Soluble proteome of postmortem human brain tissue from Alzheimer's disease cases (rows 1–179 of 1076)

Postmortem brain tissue from people diagnosed with Alzheimer's disease was homogenized in buffered saline, and the soluble proteins were analysed by label-free mass spectrometry. This total lysate was profiled alongside pull-downs of misfolded tau aggregates so that proteins bound to tau could be compared with their overall abundance in the tissue. Alzheimer's disease is marked by intracellular tangles of aggregated tau and extracellular amyloid plaques.

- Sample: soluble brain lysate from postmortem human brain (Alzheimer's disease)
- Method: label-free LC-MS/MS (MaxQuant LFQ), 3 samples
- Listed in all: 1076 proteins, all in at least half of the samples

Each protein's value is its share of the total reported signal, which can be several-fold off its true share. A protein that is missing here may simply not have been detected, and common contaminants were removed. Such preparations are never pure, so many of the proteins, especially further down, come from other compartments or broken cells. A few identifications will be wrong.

HBA1 (Hemoglobin subunit alpha): 6%; GFAP (Glial fibrillary acidic protein): 5.5%, annotated in: cytoplasm; HBB (Hemoglobin subunit beta): 4.7%; DPYSL2 (Dihydropyrimidinase-related protein 2): 3.9%, annotated in: cytoplasm and cytosol; PKM (Pyruvate kinase PKM): 3.4%, annotated in: cytoplasm and nucleus; ACTG1/ACTB (Actin, cytoplasmic 2): 3.3%, annotated in: cytoplasm and cytoskeleton; ALDOA (Fructose-bisphosphate aldolase A): 2.4%, annotated in: cytoplasm and myofibril; GAPDH (Glyceraldehyde-3-phosphate dehydrogenase): 2.3%, annotated in: cytoplasm and cytosol; ENO1 (Alpha-enolase): 2.3%, annotated in: cytoplasm and cell membrane; ALDOC (Fructose-bisphosphate aldolase C): 1.7%.
PGK1 (Phosphoglycerate kinase 1): 1.5%, annotated in: cytoplasm and cytosol; SYN1 (Synapsin-1): 1.3%, annotated in: synapse and Golgi; LDHB (L-lactate dehydrogenase B chain): 1.2%, annotated in: cytoplasm and mitochondrion; SPTAN1 (Spectrin alpha chain, non-erythrocytic 1): 1.2%, annotated in: cytoplasm and cytoskeleton; BASP1 (Brain acid soluble protein 1): 1.1%, annotated in: cell membrane and cell projection; PEBP1 (Phosphatidylethanolamine-binding protein 1): 1%, annotated in: cytoplasm; PRDX1 (Peroxiredoxin-1): 0.99%, annotated in: cytoplasm and melanosome; UCHL1 (Ubiquitin carboxyl-terminal hydrolase isozyme L1): 0.96%, annotated in: cytoplasm and endoplasmic reticulum; ALB (Albumin): 0.93%, annotated in: secreted; HSPA8 (Heat shock cognate 71 kDa protein): 0.9%, annotated in: cytoplasm and melanosome.
SNCA (Alpha-synuclein): 0.85%, annotated in: cytoplasm and membrane; MAPT (Microtubule-associated protein tau): 0.83%, annotated in: cytoplasm and cytosol; MBP (Myelin basic protein): 0.82%, annotated in: myelin membrane and nucleus; TUBA1B (Tubulin alpha-1B chain): 0.77%, annotated in: cytoplasm and cytoskeleton; HSP90AA1 (Heat shock protein HSP 90-alpha): 0.74%, annotated in: nucleus and cytoplasm; DDAH1 (N(G),N(G)-dimethylarginine dimethylaminohydrolase 1): 0.73%; PPIA (Peptidyl-prolyl cis-trans isomerase A): 0.72%, annotated in: cytoplasm and secreted; SPTBN1 (Spectrin beta chain, non-erythrocytic 1): 0.71%, annotated in: cytoplasm and cytoskeleton; GDI1 (Rab GDP dissociation inhibitor alpha): 0.69%, annotated in: cytoplasm and Golgi; PACSIN1 (Protein kinase C and casein kinase substrate in neurons protein 1): 0.68%, annotated in: cytoplasm and cell projection.
MAP2 (Microtubule-associated protein 2): 0.68%, annotated in: cytoplasm and cytoskeleton; ENO2 (Gamma-enolase): 0.65%, annotated in: cytoplasm and cell membrane; PRDX2 (Peroxiredoxin-2): 0.61%, annotated in: cytoplasm; GAP43 (Neuromodulin): 0.6%, annotated in: cell membrane and cell projection; MDH2 (Malate dehydrogenase, mitochondrial): 0.57%, annotated in: mitochondrion; YWHAZ (14-3-3 protein zeta/delta): 0.56%, annotated in: cytoplasm and melanosome; MAP1B (Microtubule-associated protein 1B): 0.55%, annotated in: cytoplasm and cytoskeleton; TUBB2A (Tubulin beta-2A chain): 0.53%, annotated in: cytoplasm and cytoskeleton; TMSB4X (Thymosin beta-4): 0.53%, annotated in: cytoplasm and cytoskeleton; TPM3 (Tropomyosin alpha-3 chain): 0.52%, annotated in: cytoplasm and cytoskeleton.
ACO2 (Aconitate hydratase, mitochondrial): 0.51%, annotated in: mitochondrion; CLTC (Clathrin heavy chain 1): 0.5%, annotated in: cytoplasmic vesicle membrane and membrane; GOT1 (Aspartate aminotransferase, cytoplasmic): 0.5%, annotated in: cytoplasm; SEPTIN7 (Septin-7): 0.49%, annotated in: cytoplasm and chromosome; HSPA1B/HSPA1A (Heat shock 70 kDa protein 1B): 0.45%, annotated in: cytoplasm and cytoskeleton; CFL1 (Cofilin-1): 0.44%, annotated in: nucleus and cytoplasm; GLUD1/GLUD2 (Glutamate dehydrogenase 1, mitochondrial): 0.43%, annotated in: mitochondrion and endoplasmic reticulum; LDHA (L-lactate dehydrogenase A chain): 0.43%, annotated in: cytoplasm; HK1 (Hexokinase-1): 0.42%, annotated in: mitochondrion and cytoplasm; PARK7 (Parkinson disease protein 7): 0.42%, annotated in: cell membrane and cytoplasm.
NRGN (Neurogranin): 0.41%; SH3GL2 (Endophilin-A1): 0.41%, annotated in: cytoplasm and membrane; SNCG (Gamma-synuclein): 0.36%, annotated in: cytoplasm and perinuclear region; PRDX6 (Peroxiredoxin-6): 0.32%, annotated in: cytoplasm and lysosome; HSPD1 (60 kDa heat shock protein, mitochondrial): 0.32%, annotated in: mitochondrion; VIM (Vimentin): 0.31%, annotated in: cytoplasm and cytoskeleton; SOD1 (Superoxide dismutase [Cu-Zn]): 0.31%, annotated in: cytoplasm and nucleus; PPP3CA (Protein phosphatase 3 catalytic subunit alpha): 0.31%, annotated in: cytoplasm and cell membrane; TKT (Transketolase): 0.31%; TPI1 (Triosephosphate isomerase): 0.3%, annotated in: cytoplasm.
SNCB (Beta-synuclein): 0.3%, annotated in: cytoplasm; YWHAE (14-3-3 protein epsilon): 0.29%, annotated in: nucleus and cytoplasm; ARF1/ARF3 (ADP-ribosylation factor 1): 0.27%, annotated in: Golgi and synapse; MAP1A (Microtubule-associated protein 1A): 0.27%, annotated in: cytoplasm and cytoskeleton; NPEPPS (Puromycin-sensitive aminopeptidase): 0.27%, annotated in: cytoplasm and cytosol; GLUL (Glutamine synthetase): 0.27%, annotated in: cytoplasm and cytosol; SEPTIN11 (Septin-11): 0.25%, annotated in: cytoplasm and cytoskeleton; ATP6V1A (V-type proton ATPase catalytic subunit A): 0.25%, annotated in: cytoplasm and cytosol; SYN2 (Synapsin-2): 0.25%, annotated in: synapse; AMPH (Amphiphysin): 0.25%, annotated in: cytoplasmic vesicle and secretory vesicle.
ATP5F1B (ATP synthase F(1) complex subunit beta, mitochondrial): 0.24%, annotated in: mitochondrion; GNAO1 (Guanine nucleotide-binding protein G(o) subunit alpha): 0.24%, annotated in: cell membrane and membrane; ATP6V1B2 (V-type proton ATPase subunit B, brain isoform): 0.24%, annotated in: apical cell membrane and melanosome; CALM1 (Calmodulin): 0.23%; PFKM (ATP-dependent 6-phosphofructokinase, muscle type): 0.23%, annotated in: cytoplasm; GPI (Glucose-6-phosphate isomerase): 0.23%, annotated in: cytoplasm and secreted; PGAM1 (Phosphoglycerate mutase 1): 0.23%; STIP1 (Stress-induced-phosphoprotein 1): 0.22%, annotated in: cytoplasm and nucleus; TAGLN3 (Transgelin-3): 0.22%; ALDH2 (Aldehyde dehydrogenase, mitochondrial): 0.21%, annotated in: mitochondrion.
MSN (Moesin): 0.2%, annotated in: cell membrane and cytoplasm; QDPR (Dihydropteridine reductase): 0.2%; HINT1 (Adenosine 5'-monophosphoramidase HINT1): 0.2%, annotated in: cytoplasm and nucleus; SCRN1 (Secernin-1): 0.2%, annotated in: cytoplasm; TPPP (Tubulin polymerization-promoting protein): 0.2%, annotated in: Golgi and cytoplasm; STXBP1 (Syntaxin-binding protein 1): 0.2%, annotated in: cytoplasm and cytosol; SNAP91 (Clathrin coat assembly protein AP180): 0.2%, annotated in: cell membrane and membrane; HSPA4 (Heat shock 70 kDa protein 4): 0.2%, annotated in: cytoplasm; CAND1 (Cullin-associated NEDD8-dissociated protein 1): 0.19%, annotated in: cytoplasm and nucleus; HSPH1 (Heat shock protein 105 kDa): 0.19%, annotated in: cytoplasm.
ACTC1/ACTA1/ACTG2/… (Actin, alpha cardiac muscle 1): 0.18%, annotated in: cytoplasm and cytoskeleton; DPYSL3 (Dihydropyrimidinase-related protein 3): 0.18%, annotated in: cytoplasm and cell projection; MDH1 (Malate dehydrogenase, cytoplasmic): 0.18%, annotated in: cytoplasm and cytosol; PYGB (Glycogen phosphorylase, brain form): 0.18%; MAP6 (Microtubule-associated protein 6): 0.18%, annotated in: cytoplasm and cytoskeleton; VCP (Transitional endoplasmic reticulum ATPase): 0.18%, annotated in: cytoplasm and cytosol; ADD1 (Alpha-adducin): 0.18%, annotated in: cytoplasm and cytoskeleton; OXR1 (Oxidation resistance protein 1): 0.18%, annotated in: mitochondrion; YWHAB (14-3-3 protein beta/alpha): 0.17%, annotated in: cytoplasm and melanosome; TUBB4B (Tubulin beta-4B chain): 0.16%, annotated in: cytoplasm and cytoskeleton.
NME2 (Nucleoside diphosphate kinase B): 0.16%, annotated in: cytoplasm and cell projection; CS (Citrate synthase, mitochondrial): 0.15%, annotated in: mitochondrion; EEF1A2 (Elongation factor 1-alpha 2): 0.15%, annotated in: endoplasmic reticulum; ALDH7A1 (Alpha-aminoadipic semialdehyde dehydrogenase): 0.15%, annotated in: cytoplasm and cytosol; STX1B (Syntaxin-1B): 0.15%, annotated in: membrane and nucleus; SEPTIN3 (Neuronal-specific septin-3): 0.15%, annotated in: cytoplasm and cytoskeleton; PGM1 (Phosphoglucomutase-1): 0.15%, annotated in: cytoplasm; PEA15 (Astrocytic phosphoprotein PEA-15): 0.15%, annotated in: cytoplasm; ARHGDIA (Rho GDP-dissociation inhibitor 1): 0.15%, annotated in: cytoplasm; CBR1 (Carbonyl reductase [NADPH] 1): 0.15%, annotated in: cytoplasm.
ACOT7 (Cytosolic acyl coenzyme A thioester hydrolase): 0.14%, annotated in: cytoplasm and cytosol; BIN1 (Myc box-dependent-interacting protein 1): 0.14%, annotated in: nucleus and cytoplasm; PRDX5 (Peroxiredoxin-5, mitochondrial): 0.14%, annotated in: mitochondrion and cytoplasm; CRMP1 (Dihydropyrimidinase-related protein 1): 0.14%, annotated in: cytoplasm and cytoskeleton; CRYM (Ketimine reductase mu-crystallin): 0.14%, annotated in: cytoplasm; GDI2 (Rab GDP dissociation inhibitor beta): 0.14%, annotated in: cytoplasm and membrane; DPYSL5 (Dihydropyrimidinase-related protein 5): 0.13%, annotated in: cytoplasm; TXN (Thioredoxin): 0.13%, annotated in: nucleus and cytoplasm; FSCN1 (Fascin): 0.13%, annotated in: cytoplasm and cytosol; GSTP1 (Glutathione S-transferase P): 0.13%, annotated in: cytoplasm and mitochondrion.
EZR (Ezrin): 0.13%, annotated in: apical cell membrane and cell projection; ATP5F1A (ATP synthase F(1) complex subunit alpha, mitochondrial): 0.12%, annotated in: mitochondrion and cell membrane; SYNJ1 (Synaptojanin-1): 0.12%, annotated in: cytoplasm and perinuclear region; ALDH9A1 (4-trimethylaminobutyraldehyde dehydrogenase): 0.12%, annotated in: cytoplasm and cytosol; MAPK1 (Mitogen-activated protein kinase 1): 0.12%, annotated in: cytoplasm and cytoskeleton; TALDO1 (Transaldolase): 0.12%, annotated in: nucleus and cytoplasm; PAK1 (Serine/threonine-protein kinase PAK 1): 0.11%, annotated in: cytoplasm and cell junction; CSRP1 (Cysteine and glycine-rich protein 1): 0.11%, annotated in: nucleus; PLEC (Plectin): 0.11%, annotated in: cytoplasm and cytoskeleton; NFASC (Neurofascin): 0.11%, annotated in: cell membrane and cell junction.
CKMT1A (Creatine kinase U-type, mitochondrial): 0.11%, annotated in: mitochondrion; ALDH6A1 (Methylmalonate-semialdehyde/malonate-semialdehyde dehydrogenase [acylating], mitochondrial): 0.11%, annotated in: mitochondrion; GSN (Gelsolin): 0.11%, annotated in: cytoplasm and cytoskeleton; CNDP2 (Cytosolic non-specific dipeptidase): 0.11%, annotated in: cytoplasm; ACTN1 (Alpha-actinin-1): 0.11%, annotated in: cytoplasm and cytoskeleton; UBE2N (Ubiquitin-conjugating enzyme E2 N): 0.11%, annotated in: nucleus and cytoplasm; AP2B1 (AP-2 complex subunit beta): 0.11%, annotated in: cell membrane and membrane; AK1 (Adenylate kinase isoenzyme 1): 0.11%, annotated in: cytoplasm; AHCY (Adenosylhomocysteinase): 0.11%, annotated in: cytoplasm and melanosome; ABAT (4-aminobutyrate aminotransferase, mitochondrial): 0.11%, annotated in: mitochondrion.
SEPTIN2 (Septin-2): 0.11%, annotated in: cytoplasm and cytoskeleton; SPAG17 (Sperm-associated antigen 17): 0.11%, annotated in: cytoplasm and cytoskeleton; PGD (6-phosphogluconate dehydrogenase, decarboxylating): 0.11%, annotated in: cytoplasm; HAGH (Hydroxyacylglutathione hydrolase, mitochondrial): 0.1%, annotated in: mitochondrion and cytoplasm; RAB3A (Ras-related protein Rab-3A): 0.1%, annotated in: cytoplasm and cytosol; NCAM1 (Neural cell adhesion molecule 1): 0.1%, annotated in: cell membrane and secreted; NEFM (Neurofilament medium polypeptide): 0.1%, annotated in: cytoplasm and cytoskeleton; IDH2 (Isocitrate dehydrogenase [NADP], mitochondrial): 0.096%, annotated in: mitochondrion; MARCKS (Myristoylated alanine-rich C-kinase substrate): 0.096%, annotated in: cell membrane and cytoplasm; IMPA1 (Inositol monophosphatase 1): 0.096%, annotated in: cytoplasm.
HSPA9 (Stress-70 protein, mitochondrial): 0.095%, annotated in: mitochondrion and nucleus; FABP3 (Fatty acid-binding protein, heart): 0.095%, annotated in: cytoplasm; ADD2 (Beta-adducin): 0.093%, annotated in: cytoplasm and cytoskeleton; AKAP12 (A-kinase anchor protein 12): 0.092%, annotated in: cytoplasm and cell cortex; DST (Dystonin): 0.091%, annotated in: cytoplasm and cytoskeleton; TMSB10 (Thymosin beta-10): 0.091%, annotated in: cytoplasm and cytoskeleton; TPM1 (Tropomyosin alpha-1 chain): 0.09%, annotated in: cytoplasm and cytoskeleton; RAN (GTP-binding nuclear protein Ran): 0.089%, annotated in: nucleus and cytoplasm; AP2A1 (AP-2 complex subunit alpha-1): 0.089%, annotated in: cell membrane and membrane; UGP2 (UTP--glucose-1-phosphate uridylyltransferase): 0.088%, annotated in: cytoplasm.
NCDN (Neurochondrin): 0.088%, annotated in: cytoplasm and cytosol; ALDH5A1 (Succinate-semialdehyde dehydrogenase, mitochondrial): 0.088%, annotated in: mitochondrion; EPB41L3 (Band 4.1-like protein 3): 0.087%, annotated in: cytoplasm and cytoskeleton; RAB6A (Ras-related protein Rab-6A): 0.087%, annotated in: Golgi and cytoplasmic vesicle; NDRG2 (Protein NDRG2): 0.087%, annotated in: cytoplasm and perinuclear region; VCAN (Versican core protein): 0.087%, annotated in: secreted and extracellular space; FH (Fumarate hydratase, mitochondrial): 0.087%, annotated in: mitochondrion and cytoplasm; CRYZ (Quinone oxidoreductase): 0.086%, annotated in: cytoplasm; TPM4 (Tropomyosin alpha-4 chain): 0.086%, annotated in: cytoplasm and cytoskeleton; ATP1A1 (Sodium/potassium-transporting ATPase subunit alpha-1): 0.086%, annotated in: cell membrane and basolateral cell membrane.
PCMT1 (Protein-L-isoaspartate(D-aspartate) O-methyltransferase): 0.081%, annotated in: cytoplasm and cytosol; ESD (S-formylglutathione hydrolase): 0.079%, annotated in: cytoplasm and cytoplasmic vesicle; ST13/ST13P5/ST13P4 (Hsc70-interacting protein): 0.079%, annotated in: cytoplasm; AP2M1 (AP-2 complex subunit mu): 0.079%, annotated in: cell membrane and membrane; GSTO1 (Glutathione S-transferase omega-1): 0.079%, annotated in: cytoplasm and cytosol; HBD (Hemoglobin subunit delta): 0.078%; RAC1/RAC3/RAC2 (Ras-related C3 botulinum toxin substrate 1): 0.078%, annotated in: cell membrane and melanosome; DBI (Acyl-CoA-binding protein): 0.077%, annotated in: endoplasmic reticulum and Golgi; STX1A (Syntaxin-1A): 0.077%, annotated in: cytoplasmic vesicle and secretory vesicle.

Values are each protein's percentage share of the total lysate signal, not absolute amounts, so ranks are relative to the rest of the proteome. Glial fibrillary acidic protein, the astrocyte intermediate filament, ranks near the top. It sits alongside glycolytic enzymes (pyruvate kinase, aldolases A and C, GAPDH, enolases, phosphoglycerate kinase) and neuronal proteins such as DPYSL2, synapsin-1, BASP1 and neuromodulin. Hemoglobin chains, which rank highest, and albumin most likely come from blood retained in the tissue rather than from brain cells. Tau itself and alpha-synuclein are both among the more abundant soluble proteins.